Bos taurus U1 small nuclear ribonucleoprotein 70 kDa (SNRNP70)

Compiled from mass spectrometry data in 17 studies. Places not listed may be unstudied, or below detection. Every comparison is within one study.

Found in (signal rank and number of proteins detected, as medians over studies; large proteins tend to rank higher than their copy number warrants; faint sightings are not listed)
* testis — rank 510 of 4400 (1 study)
* granulosa cells — rank 730 of 4100 (1 study)
* myoblasts — rank 1000 of 4800 (1 study)
* MDBK cells (Bos taurus with Caprine alphaherpesvirus 1) — rank 850 of 3100 (1 study)
* MDBK cells — rank 900 of 3100 (1 study)
* blastocyst — rank 840 of 2200 (2 studies)
* arcuate nucleus — rank 1300 of 4300 (1 study)
* anterior pituitary — rank 1200 of 3800 (1 study)
* endometrial epithelial cells — rank 950 of 1700 (1 study)
* kidney — rank 1800 of 5200 (1 study)
* peripheral blood lymphocytes — rank 1100 of 1900 (1 study)
* cumulus cells — rank 1200 of 2100 (1 study)
* corpus luteum — rank 1200 of 1700 (1 study)
* rumen epithelium — rank 1700 of 3000 (1 study)
* submandibular gland — rank 1700 of 3100 (1 study)
* soft palate epithelial cells (Bos taurus with Foot-and-mouth disease virus) — rank 1600 of 2400 (1 study)

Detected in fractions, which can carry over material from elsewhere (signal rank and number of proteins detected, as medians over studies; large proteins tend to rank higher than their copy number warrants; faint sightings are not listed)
* endometrium, decellularized extracellular matrix — rank 150 of 1900 (1 study)
* ovarian medulla, decellularized extracellular matrix — rank 370 of 2200 (1 study)
* ovarian cortex, decellularized extracellular matrix — rank 360 of 1900 (1 study)
* oviduct, decellularized extracellular matrix — rank 430 of 2500 (1 study)

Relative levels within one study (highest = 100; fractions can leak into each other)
* endometrium decellularized extracellular matrix 100, ovarian medulla decellularized extracellular matrix 35, ovarian cortex decellularized extracellular matrix 32, oviduct decellularized extracellular matrix 29

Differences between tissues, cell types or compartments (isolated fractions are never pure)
* Bos taurus decellularized extracellular matrix | endometrium vs oviduct | 3.2-fold higher (n=10)